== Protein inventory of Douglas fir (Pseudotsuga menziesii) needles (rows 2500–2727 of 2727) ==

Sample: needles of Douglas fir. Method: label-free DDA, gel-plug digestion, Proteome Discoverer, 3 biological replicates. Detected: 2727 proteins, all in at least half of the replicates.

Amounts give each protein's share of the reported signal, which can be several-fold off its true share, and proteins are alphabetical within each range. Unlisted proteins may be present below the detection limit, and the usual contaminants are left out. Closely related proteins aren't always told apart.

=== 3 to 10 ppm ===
- PSME_00000032-RA (probable GPI-anchored adhesin-like protein PGA55 isoform X2)
- PSME_00000181-RA (26S proteasome AAA-ATPase subunit family protein)
- PSME_00000575-RA (anthranilate synthase alpha subunit 2, chloroplastic isoform X2)
- PSME_00000729-RA (RNA polymerase II transcriptional coactivator KELP)
- PSME_00000912-RA (2-oxoisovalerate dehydrogenase subunit beta 1, mitochondrial isoform X1)
- PSME_00001066-RA (protein transport protein SEC23)
- PSME_00001595-RA (acidic leucine-rich nuclear phosphoprotein 32-related protein)
- PSME_00001643-RA (prosaposin-like isoform X1)
- PSME_00002049-RA (E3 ubiquitin-protein ligase RGLG1-like)
- PSME_00002123-RA (DNA damage-binding protein 1)
- PSME_00002354-RA (ubiquitin carboxyl-terminal hydrolase 12 isoform X2)
- PSME_00002578-RA (protein transport protein Sec24-like At3g07100)
- PSME_00002654-RA (probable inositol oxygenase)
- PSME_00003126-RA (UDP-glucose:glycoprotein glucosyltransferase-like)
- PSME_00003364-RA (enhancer of mRNA-decapping protein 4)
- PSME_00003381-RA (senescence/dehydration-associated protein)
- PSME_00003708-RA (far upstream element-binding protein 1-like)
- PSME_00003885-RA (probable dolichyl-diphosphooligosaccharide--protein glycosyltransferase subunit 3B)
- PSME_00003891-RA (zinc finger CCCH domain-containing protein 8-like isoform X1)
- PSME_00003973-RA (ABC transporter F family member 3)
- PSME_00004321-RA (probable phenylalanine--tRNA ligase beta subunit)
- PSME_00004639-RA (glycoside hydrolase family 18 protein)
- PSME_00004826-RA (histone-lysine N-methyltransferase SUVR2)
- PSME_00004917-RA (probable acyl-activating enzyme 18, peroxisomal isoform X1)
- PSME_00004957-RA (protein disulfide isomerase-like 1-5)
- PSME_00005054-RA (17.1 kDa class II heat shock protein)
- PSME_00005904-RA (GRF1-interacting factor 1-like isoform X1)
- PSME_00006402-RA (putative G3BP-like protein isoform X1)
- PSME_00006579-RA (exportin-1)
- PSME_00006615-RA (DNA replication licensing factor MCM7-like isoform X2)
- PSME_00007088-RA (probable phosphomevalonate kinase)
- PSME_00007699-RA (peroxidase 16-like)
- PSME_00007711-RA (regulator of nonsense transcripts 1 homolog)
- PSME_00007730-RA (protein atypical group)
- PSME_00007758-RA (subtilisin-like protease SBT5.3)
- PSME_00007961-RA (anther-specific proline-rich protein APG-like)
- PSME_00008229-RA (chaperone protein dnaJ 15-like isoform X2)
- PSME_00008309-RA (fk506 binding protein, putative)
- PSME_00008876-RA ((R,S)-reticuline 7-O-methyltransferase)
- PSME_00008912-RA (nicotinamidase 2)
- PSME_00009243-RA (aldehyde dehydrogenase family 3 member F1)
- PSME_00009548-RA (pathogenesis-related protein PR-4)
- PSME_00009635-RA (glutathione S-transferase F10-like)
- PSME_00010379-RA (not_annotated)
- PSME_00010666-RA (Nuclear transport factor 2 family protein, putative)
- PSME_00010697-RA (flap endonuclease 1)
- PSME_00011022-RA (NHP2-like protein 1 isoform X2)
- PSME_00011146-RA (alpha-L-fucosidase 2)
- PSME_00011723-RA (protein trichome birefringence-like 2)
- PSME_00012560-RA (ethanolamine-phosphate cytidylyltransferase)
- PSME_00012876-RA (hsp70 nucleotide exchange factor FES1 isoform X1)
- PSME_00013760-RA (chalcone synthase 1)
- PSME_00013998-RA (protein transport protein Sec24-like At4g32640 isoform X2)
- PSME_00014297-RA (topless-related protein 1 isoform X1)
- PSME_00014839-RA (ribonuclease P protein subunit p25-like protein isoform X4)
- PSME_00014860-RA (gamma-glutamyltranspeptidase 3 isoform X2)
- PSME_00014907-RA (casein kinase I isoform delta-like)
- PSME_00015000-RA (villin-3)
- PSME_00015272-RA (DNA-binding family protein)
- PSME_00015277-RA (L-arabinokinase)
- PSME_00016393-RA (ribosome maturation protein SBDS)
- PSME_00016833-RA (probable nucleoredoxin 2 isoform X1)
- PSME_00017058-RA (Uncharacterized protein isoform 2)
- PSME_00017572-RA (splicing factor U2af large subunit A isoform X3)
- PSME_00017618-RA (Histone H2A 12)
- PSME_00017673-RA (serine racemase)
- PSME_00017907-RA (lysM domain-containing GPI-anchored protein 1 isoform X1)
- PSME_00018242-RA (delta-1-pyrroline-5-carboxylate synthase)
- PSME_00018556-RA ((DL)-glycerol-3-phosphatase 2 isoform X1)
- PSME_00018611-RA (splicing factor U2AF-associated protein 2 isoform X1)
- PSME_00019001-RA (methionine aminopeptidase 2B-like)
- PSME_00019346-RA (aconitate hydratase, cytoplasmic)
- PSME_00019729-RA (cytosolic aldehyde dehydrogenase)
- PSME_00019846-RA (endoribonuclease Dicer homolog 2a-like isoform X5)
- PSME_00020650-RA (probable galactinol--sucrose galactosyltransferase 2 isoform X1)
- PSME_00022412-RA (not_annotated)
- PSME_00023200-RA (17.6 kDa class I heat shock protein-like)
- PSME_00023510-RA (RAN GTPase-activating protein 2)
- PSME_00023538-RA
- PSME_00024386-RA (E3 ubiquitin-protein ligase ORTHRUS 2 isoform X1)
- PSME_00024970-RA (calcium-dependent phosphotriesterase superfamily protein)
- PSME_00025339-RA (threonine dehydratase biosynthetic, chloroplastic-like)
- PSME_00025934-RA (glyceraldehyde-3-phosphate dehydrogenase B)
- PSME_00026346-RA
- PSME_00026943-RA (late embryogenesis abundant protein D-34-like)
- PSME_00028415-RA (translational activator GCN1)
- PSME_00028685-RA (outer envelope pore protein 16-3, chloroplastic/mitochondrial)
- PSME_00029181-RA (retinol dehydrogenase 12-like isoform X1)
- PSME_00029245-RA (zeaxanthin epoxidase, chloroplastic-like isoform X1)
- PSME_00029838-RA (DEAD-box ATP-dependent RNA helicase 8)
- PSME_00029989-RA (pectinesterase 31)
- PSME_00030246-RA (intron-binding protein aquarius isoform X1)
- PSME_00030837-RA (vacuolar-processing enzyme)
- PSME_00031559-RA (probable methyltransferase PMT21)
- PSME_00031582-RA (target of Myb protein 1)
- PSME_00032197-RA (catalase-3)
- PSME_00032339-RA (LOW QUALITY PROTEIN: lysine-specific histone demethylase 1 homolog 3)
- PSME_00032667-RA (histone acetyltransferase type B catalytic subunit)
- PSME_00033129-RA (phosphoinositide phospholipase C 2)
- PSME_00033196-RA (acyl-coenzyme A oxidase 4, peroxisomal)
- PSME_00033200-RA (peroxidase 12-like)
- PSME_00033902-RA (short-chain dehydrogenase reductase 2a)
- PSME_00034021-RA (NECAP-like protein CG9132)
- PSME_00034584-RA (serine/threonine-protein phosphatase PP1 isoform X1)
- PSME_00034627-RA (probable methyltransferase PMT18 isoform X2)
- PSME_00034908-RA (probable methyltransferase PMT26)
- PSME_00035477-RA (2-methylene-furan-3-one reductase-like)
- PSME_00035785-RA (PHD finger protein ALFIN-LIKE 4)
- PSME_00035795-RA (phosphate metabolism protein 8-like)
- PSME_00036723-RA (peroxidase 57-like)
- PSME_00037418-RA (mavicyanin)
- PSME_00037453-RA
- PSME_00038214-RA (ankyrin repeat domain-containing protein, chloroplastic)
- PSME_00038982-RA (pyrophosphate-energized vacuolar membrane proton pump-like)
- PSME_00040254-RA (1-aminocyclopropane-1-carboxylate oxidase)
- PSME_00040287-RA (26S proteasome non-ATPase regulatory subunit 1 homolog A-like)
- PSME_00040484-RA (nucleolar protein 56-like)
- PSME_00040542-RA (ras-related protein RABA1f)
- PSME_00040602-RA (short-chain dehydrogenase reductase 2a-like isoform 1)
- PSME_00040688-RA (serine/arginine-rich splicing factor RSZ22A-like isoform X1)
- PSME_00041032-RA (cell division protein FtsZ homolog 2-2, chloroplastic)
- PSME_00041329-RA (oxidoreductase)
- PSME_00041607-RA (Uncharacterized protein TCM_039969)
- PSME_00041729-RA (probable diaminopimelate decarboxylase, chloroplastic)
- PSME_00041977-RA (homocysteine S-methyltransferase 2)
- PSME_00042198-RA (protein BOBBER 1)
- PSME_00043085-RA (pathogenesis-related protein 5-like)
- PSME_00043205-RA (piriformospora indica-insensitive protein 2)
- PSME_00044121-RA (feruloyl CoA ortho-hydroxylase 2-like)
- PSME_00044349-RA (palmitoyl-acyl carrier protein thioesterase, chloroplastic)
- PSME_00044802-RA (not_annotated)
- PSME_00045097-RA (glucan endo-1,3-beta-glucosidase 3 isoform X2)
- PSME_00045933-RA (urease accessory protein G isoform X1)
- PSME_00046906-RA (protein STRICTOSIDINE SYNTHASE-LIKE 5-like)
- PSME_00047769-RA (glyoxylate/succinic semialdehyde reductase 1)
- PSME_00048971-RA (peroxidase 5-like)
- PSME_00049036-RA (probable methyltransferase PMT3)
- PSME_00049240-RA (Os08g0473800, partial)
- PSME_00049459-RA (probable transcription factor PosF21)
- PSME_00050277-RA (Peptidyl-prolyl cis-trans isomerase Pin1)
- PSME_00051380-RA (LOW QUALITY PROTEIN: U5 small nuclear ribonucleoprotein 200 kDa helicase-like)
- PSME_00052884-RA (EH domain-containing protein 1-like)
- PSME_00053539-RA (17.6 kDa class I heat shock protein 2-like)
- PSME_00054889-RA (alcohol dehydrogenase)
- PSME_00055465-RA (dihydropyrimidinase)
- PSME_00056101-RA (mitochondrial import inner membrane translocase subunit TIM17-2-like)

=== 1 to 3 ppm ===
- PSME_00000557-RA (vacuolar-processing enzyme)
- PSME_00000598-RA (putative protease Do-like 14)
- PSME_00000641-RA (Uncharacterized protein L484_007981)
- PSME_00000833-RA (villin-4)
- PSME_00000925-RA (L-ascorbate oxidase homolog isoform X1)
- PSME_00000943-RA (probable eukaryotic translation initiation factor 5-1)
- PSME_00001805-RA (mitochondrial acidic protein MAM33-like)
- PSME_00002211-RA (cyanogenic beta-glucosidase-like isoform X1)
- PSME_00002590-RA (4-hydroxy-tetrahydrodipicolinate synthase, chloroplastic-like)
- PSME_00002662-RA (60S ribosomal export protein NMD3)
- PSME_00005934-RA (cysteine--tRNA ligase, cytoplasmic isoform X2)
- PSME_00006287-RA (deoxyhypusine synthase, putative)
- PSME_00007380-RA (probable adenylate kinase 1, chloroplastic)
- PSME_00008666-RA (peroxidase 72-like)
- PSME_00009207-RA (endoplasmic reticulum-Golgi intermediate compartment protein 3)
- PSME_00011074-RA (pleckstrin homology domain-containing family A member 8-like)
- PSME_00011211-RA (eukaryotic translation initiation factor 3 subunit E-like)
- PSME_00012693-RA (putative proline--tRNA ligase C19C7.06)
- PSME_00013360-RA (endoglucanase 3-like isoform X1)
- PSME_00014533-RA (GDSL esterase/lipase At4g01130-like)
- PSME_00014760-RA (pumilio homolog 2-like)
- PSME_00015016-RA (nuclear valosin-containing protein-like isoform X1)
- PSME_00015161-RA (protein FAM98B)
- PSME_00015253-RA (26S proteasome non-ATPase regulatory subunit 13 homolog B)
- PSME_00015524-RA (RNA-binding family protein)
- PSME_00015976-RA (FACT complex subunit SSRP1)
- PSME_00016532-RA (probable inactive purple acid phosphatase 1)
- PSME_00017555-RA (SNF1-related protein kinase regulatory subunit gamma-1-like)
- PSME_00018077-RA (ER membrane protein complex subunit 8/9 homolog)
- PSME_00019120-RA (BSD domain containing protein)
- PSME_00019428-RA (probable nucleolar protein 5-2)
- PSME_00019499-RA (acetylglutamate kinase, chloroplastic-like)
- PSME_00019788-RA (expansin-B16-like)
- PSME_00019910-RA (probable protein arginine N-methyltransferase 3)
- PSME_00020165-RA (SCY1-like protein 2)
- PSME_00024021-RA (eukaryotic translation initiation factor 3 subunit L-like)
- PSME_00024503-RA (4-coumarate--CoA ligase-like 10)
- PSME_00024820-RA (pre-mRNA-splicing factor 38B)
- PSME_00025793-RA (probable cysteine proteinase A494)
- PSME_00025936-RA (glucose-6-phosphate/phosphate translocator 2, chloroplastic-like)
- PSME_00026021-RA (carboxypeptidase Y-like)
- PSME_00026772-RA
- PSME_00026913-RA (Cultured cell, putative isoform 1)
- PSME_00027505-RA (mitogen-activated protein kinase homolog NTF6)
- PSME_00028178-RA (retinol dehydrogenase 12-like)
- PSME_00028437-RA (phytochrome-associated serine/threonine-protein phosphatase)
- PSME_00029685-RA (endoplasmic oxidoreductin-2-like isoform X1)
- PSME_00030070-RA (beta-glucosidase 12-like isoform X2)
- PSME_00030532-RA (long chain acyl-CoA synthetase 1 isoform X1)
- PSME_00030829-RA (indole-3-acetic acid-amido synthetase GH3.6)
- PSME_00032160-RA (rab proteins geranylgeranyltransferase component A 2 isoform X1)
- PSME_00033735-RA (serine carboxypeptidase-like 27)
- PSME_00034311-RA (glucan endo-1,3-beta-glucosidase 11-like isoform X1)
- PSME_00034555-RA (U3 small nucleolar RNA-interacting protein 2-like)
- PSME_00034743-RA (AP-4 complex subunit mu, partial)
- PSME_00034982-RA (probable protein kinase At2g41970)
- PSME_00035247-RA (mannose-6-phosphate isomerase 1-like)
- PSME_00035361-RA (late embryogenesis abundant protein EMB564-like)
- PSME_00035579-RA (probable linoleate 9S-lipoxygenase 5)
- PSME_00036875-RA (AP-1 complex subunit gamma-2)
- PSME_00037947-RA (two-on-two hemoglobin-3)
- PSME_00038196-RA (fibrous sheath CABYR-binding protein-like isoform X2)
- PSME_00039816-RA (DNA-binding protein DDB_G0278111-like isoform X2)
- PSME_00042086-RA (proton pump-interactor 1)
- PSME_00043118-RA (not_annotated)
- PSME_00043872-RA (LOW QUALITY PROTEIN: phospholipase A1-IIdelta)
- PSME_00044249-RA (4-coumarate--CoA ligase-like 10)
- PSME_00044760-RA (protein LSM12 homolog A-like)
- PSME_00044911-RA (cytochrome P450 76A1)
- PSME_00045104-RA (synaptotagmin-2)
- PSME_00048616-RA (histone deacetylase 19)
- PSME_00048649-RA (heterogeneous nuclear ribonucleoprotein 1)
- PSME_00048747-RA (putative methyltransferase DDB_G0268948)
- PSME_00049884-RA (protein SRG1)
- PSME_00051561-RA (trehalose phosphate synthase)
- PSME_00052508-RA (protein PSP2)
- PSME_00053522-RA (60S ribosomal protein L35-like)
- PSME_00055208-RA (not_annotated)

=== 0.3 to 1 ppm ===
- PSME_00019628-RA (26S proteasome non-ATPase regulatory subunit 5)
- PSME_00024750-RA (quinolinate synthase, chloroplastic)
- PSME_00029479-RA (nephrocystin-3)
- PSME_00029766-RA (GHMP kinase-related family protein)